**RasGEF domain family, member 1A (Rasgef1a) in Mus musculus [A0A0N4SVF2]**

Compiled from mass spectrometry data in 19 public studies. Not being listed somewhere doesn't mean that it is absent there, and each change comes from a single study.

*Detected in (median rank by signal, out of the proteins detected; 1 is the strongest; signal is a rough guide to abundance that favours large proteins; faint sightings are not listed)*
* prefrontal cortex  #3500 of 6200 (1 study)
* brain  #4000 of 7600 (3 studies, 3200 to 4500)
* cortex  #4300 of 6700 (1 study)
* striatum  #4600 of 7800 (1 study)
* cerebral cortex  #4400 of 6700 (4 studies, 2800 to 4700)
* hippocampus  #4600 of 6700 (11 studies, middle half 3100 to 4800)
* primary neurons  #5600 of 9200 (1 study)
* kidney  #6000 of 11000 (1 study)
* liver  #6200 of 11000 (1 study)

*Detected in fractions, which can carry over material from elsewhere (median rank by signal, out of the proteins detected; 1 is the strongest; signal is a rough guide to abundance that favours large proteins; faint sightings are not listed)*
* hippocampus, synaptosomes  #1700 of 8100 (1 study)
* cerebral cortex, synaptosomes  #2200 of 8100 (1 study)

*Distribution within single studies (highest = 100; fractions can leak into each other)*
* brain 100, kidney 44, liver 41
* hippocampus 100, frontal cortex 69, septum 51, olfactory bulb 43, down to cerebellum 8

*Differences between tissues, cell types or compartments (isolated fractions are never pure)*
* Mus musculus | kidney vs brain | 2.3× lower (n=2)
* Mus musculus | liver vs brain | 2.4× lower (n=2)